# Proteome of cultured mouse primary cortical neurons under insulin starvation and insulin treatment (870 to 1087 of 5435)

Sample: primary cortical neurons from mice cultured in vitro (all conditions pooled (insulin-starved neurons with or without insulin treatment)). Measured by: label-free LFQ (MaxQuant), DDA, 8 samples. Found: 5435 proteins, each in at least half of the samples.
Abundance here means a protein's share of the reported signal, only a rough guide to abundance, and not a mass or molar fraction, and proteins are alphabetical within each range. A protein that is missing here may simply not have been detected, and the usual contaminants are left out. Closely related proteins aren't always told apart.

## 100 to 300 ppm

| Symbol | Description |
| --- | --- |
| Abi1 | Abl interactor 1 |
| Acin1 | Apoptotic chromatin condensation inducer in the nucleus |
| Acot9/Acot10 | Acyl-coenzyme A thioesterase 9, mitochondrial |
| Actr1b | Beta-centractin |
| Agpat1 | 1-acyl-sn-glycerol-3-phosphate acyltransferase alpha |
| Aldh1b1 | Aldehyde dehydrogenase X, mitochondrial |
| Aldh5a1 | Succinate-semialdehyde dehydrogenase, mitochondrial |
| Amph | Amphiphysin |
| Anp32a | Acidic leucine-rich nuclear phosphoprotein 32 family member A |
| Anp32e | Acidic leucine-rich nuclear phosphoprotein 32 family member E |
| Ap1m1 | AP-1 complex subunit mu-1 |
| Ap2s1 | AP-2 complex subunit sigma |
| Ap3b2 | AP-3 complex subunit beta-2 |
| Apmap | Adipocyte plasma membrane-associated protein |
| Aprt | Adenine phosphoribosyltransferase |
| Arhgap1 | Rho GTPase-activating protein 1 |
| Armc6 | Armadillo repeat-containing protein 6 |
| Arpc5 | Actin-related protein 2/3 complex subunit 5 |
| Atl2 | Atlastin-2 |
| Atp2b2 | Plasma membrane calcium-transporting ATPase 2 |
| Atp6v0a1 | V-type proton ATPase 116 kDa subunit a 1 |
| Atp6v1c1 | V-type proton ATPase subunit C 1 |
| Atp6v1g1 | V-type proton ATPase subunit G 1 |
| Bax | Apoptosis regulator BAX |
| Birc6 | Dual E2 ubiquitin-conjugating enzyme/E3 ubiquitin-protein ligase BIRC6 |
| Bri3bp | BRI3-binding protein |
| Bzw1 | eIF5-mimic protein 2 |
| Cacna2d1 | Voltage-dependent calcium channel subunit alpha-2/delta-1 |
| Cad | Multifunctional protein CAD |
| Camlg | Guided entry of tail-anchored proteins factor CAMLG |
| Caprin1 | Caprin-1 |
| Cdipt | CDP-diacylglycerol--inositol 3-phosphatidyltransferase |
| Cdk5 | Cyclin-dependent kinase 5 |
| Cep170 | Centrosomal protein of 170 kDa |
| Chd4 | Chromodomain-helicase-DNA-binding protein 4 |
| Cmas | N-acylneuraminate cytidylyltransferase |
| Copg1 | Coatomer subunit gamma-1 |
| Coro1a | Coronin-1A |
| Cox6a1 | Cytochrome c oxidase subunit 6A1, mitochondrial |
| Cpsf6 | Cleavage and polyadenylation specificity factor subunit 6 |
| Ctnnb1 | Catenin beta-1 |
| Ctnnd1 | Catenin delta-1 |
| Ctsb | Cathepsin B |
| Cul2 | Cullin-2 |
| Cyb5a | Cytochrome b5 |
| Cyrib | CYFIP-related Rac1 interactor B |
| Dars1 | Aspartate--tRNA ligase, cytoplasmic |
| Dbnl | Drebrin-like protein |
| Dctn3 | Dynactin subunit 3 |
| Ddah2 | Putative hydrolase DDAH2 |
| Dgke | Diacylglycerol kinase epsilon |
| Dnm1 | Dynamin-1 |
| Dnm3 | Dynamin-3 |
| Dst | Dystonin |
| Dync1i2 | Cytoplasmic dynein 1 intermediate chain 2 |
| Dync2h1 | Cytoplasmic dynein 2 heavy chain 1 |
| Eef1d | Elongation factor 1-delta |
| Eif3e | Eukaryotic translation initiation factor 3 subunit E |
| Eif3m | Eukaryotic translation initiation factor 3 subunit M |
| Eif4enif1 | Eukaryotic translation initiation factor 4E transporter |
| Eif4g1 | Eukaryotic translation initiation factor 4, gamma 1 |
| Eif4h | Eukaryotic translation initiation factor 4H |
| Eif6 | Eukaryotic translation initiation factor 6 |
| Elob | Elongin-B |
| Epb41l3 | Band 4.1-like protein 3 |
| Ergic1 | Endoplasmic reticulum-Golgi intermediate compartment protein 1 |
| Erp44 | Endoplasmic reticulum resident protein 44 |
| Ezr | Ezrin |
| Faf2 | FAS-associated factor 2 |
| Fam124a | Family with sequence similarity 124, member A |
| Fau | Ubiquitin-like FUBI-ribosomal protein eS30 fusion protein |
| Fbl | rRNA 2'-O-methyltransferase fibrillarin |
| Fkbp4 | Peptidyl-prolyl cis-trans isomerase FKBP4 |
| Gaa | Lysosomal alpha-glucosidase |
| Gart | Trifunctional purine biosynthetic protein adenosine-3 |
| Gatd1 | Glutamine amidotransferase-like class 1 domain-containing protein 1 |
| Gatd3 | Glutamine amidotransferase-like class 1 domain-containing protein 3, mitochondrial |
| Gng4 | Guanine nucleotide-binding protein G(I)/G(S)/G(O) subunit gamma-4 |
| Golga2 | Golgin subfamily A member 2 |
| Gria2 | Glutamate receptor 2 |
| Grpel1 | GrpE protein homolog 1, mitochondrial |
| Gstp1/Gstp2 | Glutathione S-transferase P 1 |
| Hars1 | Histidine--tRNA ligase, cytoplasmic |
| Hdac2 | Histone deacetylase 2 |
| Hdlbp | Vigilin |
| Hnrnph3 | Heterogeneous nuclear ribonucleoprotein H3 |
| Hpcal1 | Hippocalcin-like protein 1 |
| Hsbp1 | Heat shock factor-binding protein 1 |
| Hsd17b4 | Peroxisomal multifunctional enzyme type 2 |
| Hsd17b8 | (3R)-3-hydroxyacyl-CoA dehydrogenase |
| Ipo9 | Importin-9 |
| Itsn1 | Intersectin-1 |
| Kif3b | Kinesin-like protein KIF3B |
| Kpna3 | Importin subunit alpha-4 |
| Kras | GTPase KRas |
| L1cam | Neural cell adhesion molecule L1 |
| Lamp2 | Lysosome-associated membrane glycoprotein 2 |
| Lancl2 | LanC-like protein 2 |
| Lsamp | Limbic system-associated membrane protein |
| Macf1 | Microtubule-actin cross-linking factor 1, isoforms 1/2/3/4 |
| Magoh | Protein mago nashi homolog |
| Maoa | Amine oxidase [flavin-containing] A |
| Mapk8 | Mitogen-activated protein kinase 8 |
| Mms19 | MMS19 nucleotide excision repair protein homolog |
| Mocs3 | Adenylyltransferase and sulfurtransferase MOCS3 |
| Mrpl10 | Large ribosomal subunit protein uL10m |
| Mrps31 | Small ribosomal subunit protein mS31 |
| Mtnd4 | NADH-ubiquinone oxidoreductase chain 4 |
| Naca | Nascent polypeptide-associated complex subunit alpha |
| Nans | N-acetylneuraminate-9-phosphate synthase |
| Nars1 | Asparagine--tRNA ligase, cytoplasmic |
| Nasp | Nuclear autoantigenic sperm protein |
| Ncald | Neurocalcin-delta |
| Ncdn | Neurochondrin |
| Ncln | BOS complex subunit NCLN |
| Ndufa13 | NADH dehydrogenase [ubiquinone] 1 alpha subcomplex subunit 13 |
| Ndufa3 | NADH dehydrogenase [ubiquinone] 1 alpha subcomplex subunit 3 |
| Ndufb1 | NADH dehydrogenase [ubiquinone] 1 beta subcomplex subunit 1 |
| Ndufb6 | NADH dehydrogenase [ubiquinone] 1 beta subcomplex subunit 6 |
| Ndufc2 | NADH dehydrogenase [ubiquinone] 1 subunit C2 |
| Nedd8 | Ubiquitin-like protein NEDD8 |
| Nlgn3 | Neuroligin-3 |
| Nptn | Neuroplastin |
| Nsf | Vesicle-fusing ATPase |
| Ntm | Neurotrimin |
| Nucb1 | Nucleobindin-1 |
| Nudt21 | Cleavage and polyadenylation specificity factor subunit 5 |
| Nup155 | Nuclear pore complex protein Nup155 |
| Nxf1 | Nuclear RNA export factor 1 |
| Ogt | UDP-N-acetylglucosamine--peptide N-acetylglucosaminyltransferase 110 kDa subunit |
| Paics | Bifunctional phosphoribosylaminoimidazole carboxylase/phosphoribosylaminoimidazole succinocarboxamide synthetase |
| Pak2 | Serine/threonine-protein kinase PAK 2 |
| Pelp1 | Proline-, glutamic acid- and leucine-rich protein 1 |
| Pfkl | ATP-dependent 6-phosphofructokinase, liver type |
| Pigs | GPI-anchor transamidase component PIGS |
| Pip4k2b | Phosphatidylinositol 5-phosphate 4-kinase type-2 beta |
| Pitpna | Phosphatidylinositol transfer protein alpha isoform |
| Plec | Plectin |
| Plxna2 | Plexin-A2 |
| Plxnb2 | Plexin-B2 |
| Ppp2r5d | Serine/threonine-protein phosphatase 2A 56 kDa regulatory subunit |
| Ppp3ca | Protein phosphatase 3 catalytic subunit alpha |
| Prdx4 | Peroxiredoxin-4 |
| Prdx6 | Peroxiredoxin-6 |
| Prep | Prolyl endopeptidase |
| Prmt5 | Protein arginine N-methyltransferase 5 |
| Prpf6 | Pre-mRNA-processing factor 6 |
| Psma3 | Proteasome subunit alpha type-3 |
| Psmb5 | Proteasome subunit beta type-5 |
| Psmc4 | 26S proteasome regulatory subunit 6B |
| Ptpa | Serine/threonine-protein phosphatase 2A activator |
| Pycr3 | Pyrroline-5-carboxylate reductase 3 |
| Qars1 | Glutamine--tRNA ligase |
| Qdpr | Dihydropteridine reductase |
| Rab3a | Ras-related protein Rab-3A |
| Rab8a | Ras-related protein Rab-8A |
| Ranbp1 | Ran-specific GTPase-activating protein |
| Rap1gds1 | Rap1 GTPase-GDP dissociation stimulator 1 |
| Rap2a | Ras-related protein Rap-2a |
| Rars1 | Arginine--tRNA ligase, cytoplasmic |
| Rbm25 | RNA-binding protein 25 |
| Rbm39 | RNA-binding protein 39 |
| Rbmx | RNA-binding motif protein, X chromosome |
| Rhob | Rho-related GTP-binding protein RhoB |
| Romo1 | Reactive oxygen species modulator 1 |
| Rpl36 | Large ribosomal subunit protein eL36 |
| Rpl36a | Large ribosomal subunit protein eL42 |
| Rpl38 | Large ribosomal subunit protein eL38 |
| Rpl39 | Large ribosomal subunit protein eL39 |
| Rufy3 | Protein RUFY3 |
| Sar1b | Small COPII coat GTPase SAR1B |
| Sars1 | Serine--tRNA ligase, cytoplasmic |
| Scamp1 | Secretory carrier-associated membrane protein 1 |
| Sdhc | Succinate dehydrogenase cytochrome b560 subunit, mitochondrial |
| Sec31a | Protein transport protein Sec31A |
| Sf3b2 | Splicing factor 3B subunit 2 |
| Sf3b3 | Splicing factor 3B subunit 3 |
| Sh3bgrl | Adapter Sh3bgrl |
| Smarcb1 | SWI/SNF-related matrix-associated actin-dependent regulator of chromatin subfamily B member 1 |
| Snca | Alpha-synuclein |
| Sncb | Beta-synuclein |
| Snd1 | Staphylococcal nuclease domain-containing protein 1 |
| Snrnp40 | U5 small nuclear ribonucleoprotein 40 kDa protein |
| Snrnp70 | U1 small nuclear ribonucleoprotein 70 kDa |
| Snrpd2 | Small nuclear ribonucleoprotein Sm D2 |
| Snu13 | NHP2-like protein 1 |
| Srm | Spermidine synthase |
| Srsf5 | Serine/arginine-rich splicing factor 5 |
| Ssbp1 | Single-stranded DNA-binding protein, mitochondrial |
| St13 | Hsc70-interacting protein |
| Stx12 | Syntaxin-12 |
| Sub1 | Activated RNA polymerase II transcriptional coactivator p15 |
| Sv2a | Synaptic vesicle glycoprotein 2A |
| Syngr3 | Synaptogyrin-3 |
| Syt1 | Synaptotagmin-1 |
| Tecr | Very-long-chain enoyl-CoA reductase |
| Tenm2 | Teneurin-2 |
| Tfg | TFG protein |
| Thrap3 | Thyroid hormone receptor-associated protein 3 |
| Thumpd3 | tRNA (guanine(6)-N(2))-methyltransferase THUMP3 |
| Tiprl | TIP41-like protein |
| Tmed2 | Transmembrane emp24 domain-containing protein 2 |
| Tmed7 | Transmembrane emp24 domain-containing protein 7 |
| Tmem43 | Transmembrane protein 43 |
| Tnpo2 | Transportin-2 |
| Tomm40 | Mitochondrial import receptor subunit TOM40 homolog |
| Tomm6 | Mitochondrial import receptor subunit TOM6 homolog |
| Tomm7 | Mitochondrial import receptor subunit TOM7 homolog |
| Tsfm | Elongation factor Ts, mitochondrial |
| Ube2v1 | Ubiquitin-conjugating enzyme E2 variant 1 |
| Ubqln4 | Ubiquilin-4 |
| Upf1 | Regulator of nonsense transcripts 1 |
| Uqcrh | Cytochrome b-c1 complex subunit 6, mitochondrial |
| Uqcrq | Cytochrome b-c1 complex subunit 8 |
| Usp48 | Ubiquitin carboxyl-terminal hydrolase 48 |
| Vps52 | Vacuolar protein sorting-associated protein 52 homolog |
| Znf512 | Zinc finger protein 512 |
| Znf638 | Zinc finger protein 638 |